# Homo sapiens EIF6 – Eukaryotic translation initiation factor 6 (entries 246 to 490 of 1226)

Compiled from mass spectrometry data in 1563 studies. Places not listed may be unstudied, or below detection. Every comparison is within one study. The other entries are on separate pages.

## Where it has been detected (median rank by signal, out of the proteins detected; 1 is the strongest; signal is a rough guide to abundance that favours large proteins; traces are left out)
- BxPC-3 cells	rank 500 of 3300 (3 studies, 260 to 500)
- melanoma	rank 740 of 7300 (3 studies, 550 to 3400)
- bronchial epithelial cells	rank 530 of 3700 (3 studies, 480 to 930)
- AML blasts	rank 660 of 5800 (2 studies, 320 to 1000)
- HPB-ALL cells	rank 500 of 3200 (1 study)
- CFPAC-1 cells	rank 410 of 2200 (2 studies, 370 to 440)
- alveoli	rank 330 of 1400 (1 study)
- Jurkat cells	rank 680 of 5900 (18 studies, middle half 550 to 840)
- OE19 cells	rank 500 of 3200 (1 study)
- OCI-AML2 cells	rank 640 of 5200 (2 studies, 330 to 950)
- trophoblast stem cells	rank 640 of 5200 (2 studies, 470 to 810)
- HEL92.1.7 cells	rank 680 of 5800 (1 study)
- tear fluid and conjunctival cells	rank 300 of 1100 (1 study)
- SK-N-BE(2) cells	rank 720 of 6600 (2 studies, 670 to 780)
- imBMEP-A cells	rank 530 of 3500 (1 study)
- mature monocyte-derived dendritic cells	rank 550 of 3800 (1 study)
- glioblastoma cells	rank 720 of 6400 (5 studies, 410 to 2800)
- CD34+ hematopoietic stem/progenitor cells	rank 750 of 7000 (1 study)
- gingival crevicular fluid (Homo sapiens with microbial community)	rank 450 of 2500 (1 study)
- skeletal muscle myotubes	rank 530 of 3400 (2 studies, 500 to 560)
- THP-1 cells	rank 600 of 4400 (20 studies, middle half 480 to 930)
- dental pulp stem cells	rank 600 of 4400 (1 study)
- pancreatic stellate cells	rank 470 of 2600 (2 studies, 330 to 610)
- prostate cancer organoids	rank 770 of 7100 (1 study)
- HEK293T cells	rank 660 of 5200 (47 studies, middle half 430 to 1000)
- A2780 cells	rank 720 of 6100 (4 studies, 530 to 1000)
- BJ-5ta cells	rank 740 of 6400 (1 study)
- colon organoids	rank 540 of 3300 (3 studies, 500 to 1300)
- naive pluripotent stem cells	rank 610 of 4300 (1 study)
- monocyte-derived mature dendritic cells (Homo sapiens with Human alphaherpesvirus 2)	rank 580 of 3900 (1 study)
- MM.1S cells	rank 710 of 5600 (8 studies, middle half 390 to 1100)
- JSQ-3 cells	rank 540 of 3300 (1 study)
- 2102Ep cells	rank 540 of 3200 (1 study)
- HFF-1 cells	rank 660 of 4700 (4 studies, 340 to 1100)
- HCA2 fibroblasts	rank 420 of 2000 (1 study)
- monocyte-derived mature dendritic cells (Homo sapiens with Human alphaherpesvirus 1)	rank 600 of 3900 (1 study)
- H292 cells	rank 390 of 1700 (1 study)
- monocyte-derived mature dendritic cells	rank 600 of 3900 (1 study)
- HPNE cells	rank 680 of 4900 (1 study)
- RPE1 cells	rank 530 of 3000 (5 studies, 290 to 1200)
- HCCLM3 cells	rank 740 of 5800 (1 study)
- triple-negative breast cancer cells	rank 460 of 2300 (1 study)
- exocrine pancreas	rank 740 of 5800 (2 studies, 710 to 760)
- neural progenitor cells	rank 790 of 6500 (4 studies, 600 to 1000)
- colon goblet cells	rank 800 of 6800 (1 study)
- iPS cells	rank 610 of 3800 (4 studies, 350 to 720)
- mature monocyte-derived dendritic cells (Homo sapiens with human herpesvirus 1)	rank 600 of 3800 (1 study)
- U2OS cells	rank 680 of 4800 (20 studies, middle half 390 to 830)
- KGN cells	rank 630 of 4100 (3 studies, 600 to 770)
- circulating osteoprogenitor cells	rank 530 of 2900 (1 study)
- intermediate monocytes	rank 640 of 4100 (1 study)
- SK-N-SH cells (Homo sapiens with Japanese encephalitis virus)	rank 560 of 3200 (1 study)
- colorectal tumor	rank 630 of 4000 (5 studies, 460 to 1500)
- pluripotent stem cells	rank 750 of 5600 (1 study)
- BEAS-2B cells	rank 500 of 2500 (3 studies, 280 to 1700)
- SW48 cells	rank 580 of 3400 (1 study)
- KYSE-270 cells	rank 910 of 8300 (1 study)
- CD4+ T cells	rank 720 of 5200 (4 studies, 460 to 1100)
- iPSC-derived midbrain dopaminergic neurons	rank 830 of 6800 (2 studies, 750 to 910)
- ovarian tumor	rank 860 of 7300 (3 studies, 750 to 1100)
- PL45 cells	rank 500 of 2500 (1 study)
- H4 neuroglioma cells	rank 600 of 3500 (1 study)
- internal thoracic artery endothelial cells	rank 560 of 3000 (1 study)
- RERF-LC-KJ cells	rank 580 of 3300 (1 study)
- P12-ICHIKAWA cells	rank 590 of 3300 (1 study)
- urine	rank 370 of 1300 (10 studies, middle half 350 to 440)
- RS4;11 cells	rank 780 of 5800 (1 study)
- transplanted colon organoids	rank 710 of 4700 (1 study)
- THP-1 macrophages	rank 660 of 4000 (10 studies, middle half 420 to 1000)
- ACHN cells	rank 610 of 3400 (1 study)
- 22Rv1 cells	rank 740 of 5100 (9 studies, middle half 460 to 900)
- umbilical vein endothelial cells	rank 670 of 4100 (6 studies, 110 to 820)
- alveolar type 2 epithelial cells	rank 530 of 2600 (1 study)
- WM239A cells	rank 890 of 7200 (1 study)
- KURAMOCHI cells	rank 750 of 5100 (1 study)
- gingival fibroblasts (Homo sapiens with Human alphaherpesvirus 1)	rank 760 of 5200 (1 study)
- fibroblasts	rank 800 of 5700 (6 studies, 390 to 2600)
- Capan-2 cells	rank 520 of 2400 (3 studies, 400 to 1200)
- tumor interstitial fluid	rank 390 of 1400 (2 studies, 330 to 450)
- U251 cells	rank 780 of 5400 (3 studies, 260 to 960)
- SK-OV-3 cells	rank 660 of 3900 (4 studies, 490 to 860)
- cytotrophoblast progenitor cells	rank 570 of 2900 (1 study)
- CHP-212 cells	rank 460 of 1900 (1 study)
- SQ20B cells	rank 610 of 3200 (1 study)
- Caco-2 cells (Homo sapiens with Severe acute respiratory syndrome coronavirus 2)	rank 760 of 5100 (4 studies, 170 to 1600)
- U937 cells	rank 780 of 5400 (6 studies, 440 to 2700)
- SK-N-SH cells	rank 620 of 3300 (1 study)
- Caki-2 cells	rank 490 of 2100 (2 studies, 410 to 570)
- small airway	rank 550 of 2600 (1 study)
- SK-N-BE(2) cells (Homo sapiens with Human alphaherpesvirus 3)	rank 800 of 5600 (1 study)
- DKFZ-BT40 cells	rank 810 of 5600 (1 study)
- LUHMES cells	rank 740 of 4700 (2 studies, 400 to 1100)
- C1R cells	rank 510 of 2200 (1 study)
- 1411H cells	rank 490 of 2100 (1 study)
- U-87 MG cells	rank 780 of 5200 (4 studies, 360 to 1000)
- SNU-423 cells	rank 880 of 6600 (1 study)
- bone marrow mesenchymal stem cells	rank 680 of 4000 (3 studies, 210 to 1800)
- PLB-985 cells	rank 830 of 5900 (1 study)
- sperm	rank 620 of 3300 (8 studies, middle half 560 to 830)
- DKFZ-BT66 cells	rank 820 of 5700 (1 study)
- SW480 and SW620 cells	rank 660 of 3700 (1 study)
- Kasumi-1 cells	rank 730 of 4500 (3 studies, 290 to 1000)
- SK-N-SH cells (Homo sapiens with West Nile virus)	rank 620 of 3200 (1 study)
- ALL-SIL cells	rank 630 of 3300 (1 study)
- NCI-H292 cells	rank 490 of 2000 (1 study)
- SD-1 cells	rank 830 of 5700 (1 study)
- MCF7-TR cells	rank 620 of 3100 (1 study)
- LGG275 astrocytoma cells	rank 800 of 5300 (1 study)
- liver sinusoidal endothelial cells	rank 920 of 6800 (1 study)
- T cells	rank 680 of 3700 (7 studies, 350 to 790)
- SIG-M5 cells	rank 850 of 5800 (1 study)
- SNU-C5 cells (Homo sapiens with Escherichia coli)	rank 1100 of 9100 (1 study)
- tear fluid	rank 550 of 2400 (7 studies, 280 to 1600)
- anus	rank 570 of 2600 (1 study)
- small intestine epithelium	rank 330 of 890 (1 study)
- A549-ACE2 cells	rank 850 of 5700 (3 studies, 490 to 1900)
- PC-3 and PC-3M cells	rank 580 of 2600 (1 study)
- hematopoietic stem cells	rank 660 of 3500 (1 study)
- MUTZ-3 cells	rank 730 of 4200 (1 study)
- epidermis	rank 490 of 1900 (5 studies, 80 to 820)
- brainstem organoids	rank 620 of 3000 (1 study)
- H9 embryonic stem cells	rank 770 of 4600 (1 study)
- telencephalic organoids	rank 880 of 5900 (1 study)
- HaCaT cells	rank 550 of 2300 (10 studies, middle half 410 to 680)
- AML cells	rank 880 of 5800 (4 studies, 420 to 2200)
- iPSC-derived dopaminergic neurons	rank 1100 of 8800 (1 study)
- thymus	rank 640 of 3100 (1 study)
- iPSC-derived endothelial cells	rank 940 of 6700 (1 study)
- hTERT-BJ-5ta fibroblasts	rank 560 of 2300 (1 study)
- KG-1 cells	rank 900 of 6000 (1 study)
- semen	rank 490 of 1800 (1 study)
- SNU-C5 cells	rank 1000 of 8000 (1 study)
- bone marrow mesenchymal stromal cells	rank 810 of 4800 (2 studies, 550 to 1100)
- acute myeloid leukemia cells	rank 770 of 4300 (1 study)
- induced hepatocytes	rank 900 of 5900 (1 study)
- endometrium	rank 740 of 4000 (1 study)
- A549-ACE2 cells (Homo sapiens with Severe acute respiratory syndrome coronavirus 2)	rank 890 of 5700 (3 studies, 540 to 1800)
- THP-1 cells (Homo sapiens with Mycobacterium marinum)	rank 650 of 3100 (1 study)
- tumor pericytes	rank 880 of 5600 (1 study)
- 1BR3-hTERT cells	rank 1000 of 7400 (1 study)
- breast tumor	rank 680 of 3200 (9 studies, middle half 630 to 710)
- kidney tubular epithelial cells	rank 1100 of 9200 (1 study)
- teratoma	rank 700 of 3400 (1 study)
- medulloblastoma	rank 1000 of 7700 (2 studies, 910 to 1200)
- dermal microvascular endothelial cells	rank 980 of 6700 (2 studies, 320 to 1600)
- iPSC-derived microglia	rank 970 of 6500 (3 studies, 540 to 2200)
- bone marrow	rank 750 of 3800 (2 studies, 660 to 830)
- CCRF-CEM cells	rank 730 of 3600 (1 study)
- MCF7 cells	rank 780 of 4200 (35 studies, middle half 570 to 1000)
- COR-L24 cells	rank 1100 of 8500 (1 study)
- HCC38 cells	rank 380 of 960 (1 study)
- bone marrow leukemic blasts	rank 560 of 2200 (1 study)
- ocular surface	rank 480 of 1600 (1 study)
- UT-7 cells	rank 930 of 5900 (1 study)
- granulosa cells	rank 770 of 4000 (4 studies, 340 to 1200)
- mesenchymal stem cells	rank 840 of 4800 (4 studies, 680 to 1500)
- skin fibroblasts	rank 780 of 4100 (8 studies, middle half 450 to 1100)
- dermal fibroblasts	rank 890 of 5300 (10 studies, middle half 620 to 1000)
- tumor-associated macrophages	rank 830 of 4700 (2 studies, 360 to 1300)
- ML-2 cells	rank 930 of 5800 (1 study)
- gingiva	rank 460 of 1400 (1 study)
- EOL-1 cells	rank 940 of 5900 (1 study)
- myoblasts (Homo sapiens with Zika virus)	rank 700 of 3300 (1 study)
- cardiac fibroblasts	rank 700 of 3200 (2 studies, 530 to 860)
- UMRC-2 cells	rank 600 of 2400 (1 study)
- macrophages	rank 740 of 3600 (2 studies, 630 to 860)
- aortic endothelial cells	rank 970 of 6100 (2 studies, 420 to 1500)
- ERα-CALUX cells	rank 850 of 4700 (1 study)
- pancreatic cancer cell lines	rank 730 of 3500 (1 study)
- HCT-15 cells	rank 950 of 5900 (2 studies, 460 to 1400)
- vagina (microbial community with Homo sapiens)	rank 280 of 520 (1 study)
- HFF-1 cells (Homo sapiens with Monkeypox virus)	rank 690 of 3000 (1 study)
- stem cell-derived islets	rank 860 of 4700 (1 study)
- cultured breast cell line	rank 1100 of 6900 (1 study)
- upper respiratory tract swabs (Homo sapiens with Severe acute respiratory syndrome coronavirus 2)	rank 440 of 1200 (1 study)
- OCI-AML5 cells	rank 970 of 5900 (1 study)
- RT-112 cells	rank 640 of 2600 (2 studies, 150 to 1100)
- PEER cells	rank 740 of 3400 (1 study)
- SK-MEL-28 cells	rank 1100 of 7000 (2 studies, 680 to 1500)
- H1944 cells	rank 660 of 2700 (1 study)
- enteroids	rank 1000 of 6300 (1 study)
- KG-1a cells	rank 990 of 6000 (1 study)
- intestinal epithelial cell monolayers	rank 950 of 5500 (1 study)
- THP-1 cells (Homo sapiens with Semliki Forest virus)	rank 910 of 4900 (1 study)
- ABC-1 cells	rank 740 of 3300 (1 study)
- double-positive cells	rank 980 of 5800 (1 study)
- bladder cancer cell lines	rank 900 of 4900 (1 study)
- red blood cells	rank 370 of 800 (4 studies, 210 to 410)
- iPSC-derived podocytes	rank 760 of 3400 (1 study)
- bile	rank 590 of 2000 (2 studies, 360 to 810)
- thoracic aorta	rank 1100 of 6800 (1 study)
- oral squamous cell carcinoma	rank 880 of 4600 (1 study)
- oral squamous cell carcinoma tissue	rank 540 of 1700 (1 study)
- NB4 cells	rank 920 of 4900 (2 studies, 910 to 920)
- testicular peritubular cells	rank 660 of 2600 (2 studies, 600 to 720)
- saliva	rank 390 of 860 (4 studies, 330 to 540)
- 451Lu cells	rank 830 of 4000 (1 study)
- Calu-3 cells (Homo sapiens with Severe acute respiratory syndrome coronavirus 2)	rank 1100 of 7400 (4 studies, 260 to 2300)
- umbilical cord blood	rank 620 of 2200 (1 study)
- blood	rank 600 of 2100 (2 studies, 380 to 820)
- MM6 cells	rank 1000 of 5900 (1 study)
- CD34+ bone marrow cells	rank 850 of 4100 (1 study)
- WaGa cells (Homo sapiens with Merkel cell polyomavirus)	rank 860 of 4200 (1 study)
- prostate tumor orthograft (Homo sapiens with Mus musculus)	rank 720 of 3000 (1 study)
- bone marrow plasma cells	rank 940 of 4900 (2 studies, 730 to 1100)
- neurons	rank 1000 of 5800 (1 study)
- 143B cells	rank 900 of 4500 (1 study)
- LOUCY cells	rank 810 of 3600 (1 study)
- peripheral blood leukemia cells	rank 1000 of 5600 (3 studies, 1000 to 1100)
- medulloblastoma tumor	rank 1200 of 8300 (1 study)
- epithelium overlying fibroblastic foci	rank 680 of 2500 (1 study)
- RMG-1 cells	rank 680 of 2500 (1 study)
- neural stem cell spheroids	rank 700 of 2600 (1 study)
- MOLT-16 cells	rank 790 of 3400 (1 study)
- endothelial colony forming cells	rank 1200 of 8300 (1 study)
- OMM2.3 cells	rank 780 of 3300 (1 study)
- Patu-T cells	rank 720 of 2800 (1 study)
- iPSC-derived astrocytes	rank 1100 of 6800 (4 studies, 230 to 1900)
- urinary bladder	rank 760 of 3100 (2 studies, 680 to 830)
- inner limiting membrane	rank 360 of 670 (1 study)
- SKM-1 cells	rank 1100 of 6000 (1 study)
- ACH-3P cells	rank 700 of 2600 (1 study)
- iPSC-derived macrophages	rank 930 of 4500 (4 studies, 810 to 1300)
- endothelial cells	rank 720 of 2700 (2 studies, 160 to 1300)
- Tig120 fibroblasts	rank 820 of 3500 (1 study)
- myoblasts	rank 720 of 2700 (2 studies, 650 to 790)
- pancreatic tumor epithelium	rank 780 of 3200 (1 study)
- Calu-3 cells	rank 1200 of 7400 (2 studies, 270 to 2100)
- VCaP cells	rank 1100 of 6300 (2 studies, 540 to 1700)
- monocyte-derived macrophages	rank 920 of 4300 (9 studies, middle half 700 to 1400)
- glioblastoma stem cells	rank 770 of 2900 (2 studies, 460 to 1100)
- thyroid gland	rank 890 of 4000 (3 studies, 770 to 1500)
- lentoid bodies	rank 1300 of 8700 (1 study)
- PANC-1 and stellate cell co-culture	rank 670 of 2200 (1 study)
- frontal lobe	rank 770 of 3000 (1 study)
- cardiac organoids	rank 1000 of 5200 (2 studies, 900 to 1200)
- RPMI-8226 cells	rank 1000 of 4900 (3 studies, 460 to 1300)
- LM2 cells	rank 1200 of 7400 (1 study)
- blood neutrophils	rank 890 of 3900 (8 studies, middle half 780 to 1500)
- skin	rank 640 of 2000 (13 studies, middle half 350 to 830)
- Ewing sarcoma cells	rank 1200 of 7300 (1 study)
- bronchoalveolar lavage fluid	rank 640 of 2000 (3 studies, 450 to 640)
- subcutaneous adipose tissue	rank 900 of 3900 (3 studies, 750 to 1600)
- esophageal epithelium	rank 720 of 2500 (1 study)
- dermal lymphatic endothelial cells	rank 990 of 4600 (1 study)